# DG 38:2

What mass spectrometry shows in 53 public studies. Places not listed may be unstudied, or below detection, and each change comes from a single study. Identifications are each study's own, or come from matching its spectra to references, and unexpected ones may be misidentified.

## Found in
  blood plasma (Homo sapiens)  9 studies
  liver (Mus musculus)  9 studies
  blood serum (Homo sapiens)  3 studies
  sciatic nerve (Mus musculus)  3 studies
  blood plasma (Mus musculus)  3 studies
  Huh-7 Lok cells (Homo sapiens)  2 studies
  kidney (Mus musculus)  2 studies
  skeletal muscle (Mus musculus)  2 studies
  cerebral cortex (Mus musculus)  2 studies
  eggs (Aedes albopictus)  1 study
  head (Drosophila melanogaster)  1 study
  Huh7 cells (Homo sapiens)  1 study
  subcutaneous adipose tissue (Homo sapiens)  1 study
  GSC 8-11 cells (Homo sapiens)  1 study
  skeletal muscle (Homo sapiens)  1 study
  muscle (Homo sapiens)  1 study
  liver (Homo sapiens)  1 study
  prostate (Homo sapiens)  1 study
  BE(2) cells (Homo sapiens)  1 study
  CHLA-122 cells (Homo sapiens)  1 study
  CHLA-15 cells (Homo sapiens)  1 study
  hepatocytes (Homo sapiens)  1 study
  HEK293T cells (Homo sapiens)  1 study
  frontal cortex (Homo sapiens)  1 study
  temporal cortex (Brodmann area 38) (Homo sapiens)  1 study
  Hep3B cells (Homo sapiens)  1 study
  retina (Mus musculus)  1 study
  dorsal root ganglion (Mus musculus)  1 study
  macrophages (Mus musculus)  1 study
  epididymal adipose tissue (Mus musculus)  1 study
  cecum (Mus musculus)  1 study
  cecum (Mus musculus with Bacteroides thetaiotaomicron)  1 study
  heart (Mus musculus)  1 study
  inguinal adipose tissue (Mus musculus)  1 study
  perigonadal adipose tissue (Mus musculus)  1 study
  feces (Mus musculus)  1 study
  cerebrum (Mus musculus)  1 study
  blood plasma (Rattus norvegicus)  1 study
  supraspinatus muscle (Rattus norvegicus)  1 study
  distal colon (Rattus norvegicus)  1 study
  colon (Rattus norvegicus)  1 study
  intestinal neoplasm (Rattus norvegicus)  1 study
  liver (Rattus norvegicus)  1 study
  blood serum (Rattus norvegicus)  1 study
  feces (microbial community with Homo sapiens)  1 study

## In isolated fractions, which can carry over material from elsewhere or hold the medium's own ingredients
  corpus luteum, lipid droplets (Bos taurus)  1 study
  frontal cortex, extracellular vesicles (Homo sapiens)  1 study

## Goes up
  diet reversal to 10% fat vs continued high-fat diet, both with streptozotocin, at 24 weeks, in blood plasma of male C57BL/6 mice: 2.6-fold (n=9)
  lactate plus nitrate vs lactate alone, in Veillonella parvula cells grown anaerobically in SK medium: 10-fold (n=3)
  oleic acid (24 h) vs basal medium, in wild-type PNPLA3 cells, in human Hep3B cells expressing wild-type PNPLA3: 6.5-fold (n=12)
  oleic acid (24 h) vs basal medium, in PNPLA3(I148M) cells, in human Hep3B cells expressing PNPLA3(I148M): 7.7-fold (n=12)
  fatty acid-enriched medium vs untreated, in cultured primary human hepatocytes: 6.5-fold (n=4)
  trans-fatty-acid vs cis-fatty-acid high-fat diet, in liver of Ldlr-/- mice: 1.8-fold (n=10)

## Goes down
  myriocin vs no myriocin, both on trans-unsaturated high-fat diet, in blood plasma of Ldlr-/- mice fed a high-fat diet enriched in trans unsaturated fatty acids: 1.7-fold (n=10)
  lactate plus nitrate vs nitrate alone, in Veillonella parvula cells grown anaerobically in SK medium: 1.7-fold (n=3)
  aged (112 weeks) vs young (8 weeks), in liver of male C57BL/6J mice: 1.9-fold (n=5)
  myriocin vs no myriocin, both on trans-fatty-acid high-fat diet, in liver of Ldlr-/- mice: 1.9-fold (n=10)